## Bos taurus CREG1 (Cellular repressor of E1A stimulateds 1)

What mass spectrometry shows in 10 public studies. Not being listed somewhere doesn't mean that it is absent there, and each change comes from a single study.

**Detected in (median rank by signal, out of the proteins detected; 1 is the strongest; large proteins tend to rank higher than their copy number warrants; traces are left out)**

  cottage cheese (microbial community with Bos taurus) [#40 of 700 (1 study)]
  yogurt (microbial community with Bos taurus) [#53 of 580 (1 study)]
  Brie cheese (microbial community with Bos taurus) [#82 of 1400 (1 study)]
  kefir (microbial community with Bos taurus) [#48 of 390 (1 study)]
  milk (Bos mutus with Bos taurus) [#50 of 410 (1 study)]
  sour cream (microbial community with Bos taurus) [#65 of 400 (1 study)]
  milk [#73 of 400 (3 studies, 50 to 97)]
  vitreous humor [#350 of 1200 (1 study)]
  sperm [#890 of 1700 (1 study)]
  endometrial epithelial cells [#1000 of 1700 (1 study)]
  kidney [#2200 of 5200 (1 study)]
  anterior pituitary [#2200 of 3800 (1 study)]

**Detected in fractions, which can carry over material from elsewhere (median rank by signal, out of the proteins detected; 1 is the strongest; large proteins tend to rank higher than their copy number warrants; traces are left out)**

  infant formula, extracellular vesicles [#55 of 480 (1 study)]
  vitreous humor, extracellular vesicles [#280 of 970 (1 study)]
  seminal plasma, extracellular vesicles [#450 of 1800 (1 study)]

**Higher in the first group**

  primary bovine myoblast lines derived from skeletal muscle and expanded in culture | conventional differentiation medium vs undifferentiated myoblasts in myoblast medium | 2.2× (n=2)